## Mus musculus H2-Q7 (H-2 class I histocompatibility antigen, Q7 alpha chain)

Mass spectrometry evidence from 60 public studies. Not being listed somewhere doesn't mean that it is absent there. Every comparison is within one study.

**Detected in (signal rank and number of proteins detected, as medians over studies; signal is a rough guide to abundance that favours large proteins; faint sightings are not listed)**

- Th2 cells [no. 640 of 7100 (1 study)]
- intestinal epithelial cells [no. 950 of 7300 (1 study)]
- T cells [no. 880 of 4500 (2 studies, 730 to 1000)]
- spleen [no. 1300 of 8200 (6 studies, 700 to 4400)]
- cytotoxic T cells [no. 1200 of 6800 (3 studies, 1100 to 1300)]
- naive CD8+ T cells [no. 1200 of 4700 (2 studies, 320 to 2100)]
- CD8+ T cells [no. 1900 of 7100 (8 studies, middle half 990 to 2400)]
- activated B cells [no. 2200 of 7800 (2 studies, 1900 to 2400)]
- bone marrow [no. 1800 of 4900 (2 studies, 400 to 3200)]
- pancreas [no. 2400 of 7900 (1 study)]
- spinal cord macrophages [no. 2500 of 8400 (1 study)]
- B cells [no. 2400 of 7000 (2 studies, 2000 to 2700)]
- intestine [no. 2600 of 7800 (2 studies, 1500 to 3700)]
- gonadal white adipocytes [no. 2600 of 7600 (1 study)]
- CD4+ T cells [no. 2800 of 7500 (2 studies, 2500 to 3100)]
- testis [no. 3200 of 8600 (1 study)]
- T-cell blasts [no. 2200 of 4100 (1 study)]
- lung [no. 3400 of 8400 (5 studies, 2200 to 4500)]
- Th17 cells [no. 3000 of 6000 (1 study)]
- blood myeloid cells [no. 3200 of 6000 (1 study)]
- liver [no. 3700 of 6600 (8 studies, middle half 3200 to 4500)]
- skeletal muscle [no. 4000 of 7500 (2 studies, 3300 to 4800)]
- pelvis [no. 3700 of 6100 (1 study)]
- glomeruli [no. 4700 of 9700 (1 study)]
- colon epithelial cells [no. 4100 of 6800 (1 study)]
- forearm bone [no. 4200 of 6400 (1 study)]
- kidney [no. 4700 of 7800 (2 studies, 4400 to 5000)]
- adipose tissue [no. 4300 of 6500 (1 study)]
- femur [no. 4300 of 6200 (1 study)]
- colon [no. 5600 of 9400 (2 studies, 5100 to 6000)]
- microglia [no. 5100 of 7400 (1 study)]
- visceral adipose tissue [no. 5800 of 8700 (1 study)]
- subcutaneous adipose tissue [no. 5900 of 8700 (1 study)]

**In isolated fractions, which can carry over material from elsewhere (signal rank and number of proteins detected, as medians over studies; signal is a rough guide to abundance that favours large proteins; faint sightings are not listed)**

- T-cell blasts, exosomes [no. 510 of 3100 (1 study)]
- T-cell blasts, T-cell immunological synaptosomes [no. 580 of 3300 (1 study)]
- gonadal white adipocytes, culture medium [no. 1400 of 6900 (1 study)]
- bone marrow, membranes [no. 2100 of 8500 (1 study)]

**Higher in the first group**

- Myc knockout vs control [splenic follicular B cells from mice, sorted and activated in culture with anti-IgM and IL-4 for 24 h]: 1.6x (n=3)
- LPS (10 ng/ml, 24 h) vs untreated [bone marrow-derived macrophages differentiated in vitro with M-CSF from C57BL/6J mice]: 13x (n=4)
- DSS colitis day 38 vs healthy [decellularized extracellular matrix of colon from mice]: 3x (n=5)
- DSS colitis day 80 vs healthy [decellularized extracellular matrix of colon from mice]: 2.7x (n=5)
- 4 weeks vs 1 week of age [kidney of C57BL/6J mice]: 2.3x (n=10)
- liver-specific Uox knockout vs control [kidney of mice with hepatocyte-specific Uox deletion and control mice]: 1.5x (n=6)
- Slc6a6 (TauT) knockout vs wild type [Lin-negative leukemia stem cells sorted from spleens of leukemic mice]: 8.6x (n=5)
- polypharmacy vs untreated control [liver of aged male C57BL/6J mice]: 2.5x (n=8)
- hepatocyte-specific Atg7 knockout vs control [cytoplasmic fraction of livers from 3-month-old C57BL/6 mice]: 8.7x
- hepatocyte Atg7 knockout with p62 T352A vs control [cytoplasmic fraction of livers from 3-month-old C57BL/6 mice]: 9.6x
- cerulein-induced acute pancreatitis vs sham [pancreas of mice]: 2.3x (n=6)
- 4 weeks vs 1 week of age [spleen of C57BL/6J mice]: 5.4x (n=10)
- hypoxia vs normoxia, wild type [murine T cells]: 1.6x (n=4)

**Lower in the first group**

- activated vs naive [primary B cells from mouse lymph nodes]: 1.7x (n=3)
- anti-IgM (40 h) vs naive [B cells purified from lymph nodes of adult C57BL/6 mice]: 1.6x (n=3)
- Compound 27 Elovl1 inhibitor (5 days) vs vehicle [cytoplasmic fraction of bone marrow cells from INR leukemic mice co-cultured with bone marrow endothelial cells]: 1.5x (n=3)
- Compound 27 Elovl1 inhibitor (7 days) vs vehicle [membrane fraction of bone marrow cells from INR leukemic mice co-cultured with bone marrow endothelial cells]: 1.5x (n=3)
- CD3/CD28 stimulation for 48 h vs not stimulated, Foxk1 knockout [CD8+ T cells from wild-type mice]: 4.4x (n=4)
- medium from Atg7 knockout adipocytes vs medium from wild type adipocytes, both on high-fat diet [medium conditioned for 24 h by gonadal white adipose tissue adipocytes from high-fat-diet-fed mice]: 5.7x (n=4)
- 24 h activation with anti-CD3/CD28 vs resting, young mice [naive CD4+ T cells purified from spleens of mice]: 2.2x (n=3)
- cold (5 °C) vs thermoneutral (30 °C), 3 weeks [subcutaneous white adipose tissue of male C57BL/6J mice]: 1.9x (n=5)

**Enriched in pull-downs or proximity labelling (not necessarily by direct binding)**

- lock-HRP conjugate vs unlinked lock and HRP mixture, on pMHC N4 probes [streptavidin pull-downs of biotin-tagged proteins from OT-1 CD8+ T cells on DNA tension probe surfaces presenting pMHC N4]: 3.6x (n=3)

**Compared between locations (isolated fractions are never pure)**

- pDC vs cDC1 [Mus musculus]: 3x higher (n=4)
- pDC vs cDC2 [Mus musculus]: 2.6x higher (n=4)
- TIS vs parental cell lysate [Mus musculus T-cell blasts]: 5.2x higher (n=3)
- exosomes vs parental cell lysate [Mus musculus T-cell blasts]: 27x higher (n=3)
- TIS vs parental cell lysate [Mus musculus T-cell blasts]: 6.9x higher (n=3)
- exosomes vs parental cell lysate [Mus musculus T-cell blasts]: 13x higher (n=3)
- CD8+ vs CD4+ T-cell blast lysate [Mus musculus T-cell blasts]: 2.6x higher (n=3)